Title: VIT_04s0008g05990 – threonine synthase in Vitis vinifera [F6H3J8]

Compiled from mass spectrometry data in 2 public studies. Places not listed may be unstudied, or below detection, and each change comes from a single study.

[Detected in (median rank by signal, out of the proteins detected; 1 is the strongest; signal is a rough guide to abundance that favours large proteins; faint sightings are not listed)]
berry mesocarp; rank 480 of 1400 (1 study)
young leaf; rank 770 of 2400 (1 study)
young leaf (Vitis vinifera with Grapevine red blotch virus); rank 890 of 2400 (1 study)
leaf (Vitis vinifera with Grapevine red blotch virus); rank 1000 of 3000 (1 study)
leaf; rank 1100 of 2900 (1 study)
leaf petiole (Vitis vinifera with Grapevine red blotch virus); rank 2600 of 4000 (1 study)
leaf petiole; rank 2700 of 3900 (1 study)

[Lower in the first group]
veraison vs pre-veraison — berry mesocarp of Niagara Rosada grapevine — 2.4-fold (n=3)
post-veraison vs pre-veraison — berry mesocarp of Niagara Rosada grapevine — 3.2-fold (n=3)